Title: Tricarboxylic acid cycle intermediates and related organic acids in kidney of sedentary adult female F344 rats

Kidneys were taken from six-month-old female Fischer 344 rats that served as sedentary controls in an eight-week treadmill endurance training study. These controls were placed on a stationary treadmill on the same schedule as the trained animals. Powdered tissue was spiked with isotope-labelled standards, deproteinized and derivatized, and a fixed panel of citric acid cycle intermediates plus lactate, glutamate, aspartate and 2-hydroxyglutarate was quantified by targeted gas chromatography–mass spectrometry.

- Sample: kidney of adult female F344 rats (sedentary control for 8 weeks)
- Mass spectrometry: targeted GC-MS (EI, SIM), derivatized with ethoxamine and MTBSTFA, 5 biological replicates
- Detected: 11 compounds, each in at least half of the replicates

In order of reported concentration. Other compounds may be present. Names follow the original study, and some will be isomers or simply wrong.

- Lactic acid
- Glutamic acid
- Aspartic acid
- Malic acid
- Fumaric acid
- Succinic acid
- Citric acid
- 2-Oxoglutaric acid
- cis-Aconitic acid
- 2-Hydroxyglutaric acid
- Isocitric acid

Lactate and glutamate lead this small targeted panel, followed by aspartate and malate. Among the cycle intermediates, citrate exceeds isocitrate by roughly 25-fold, consistent with the aconitase equilibrium favouring citrate.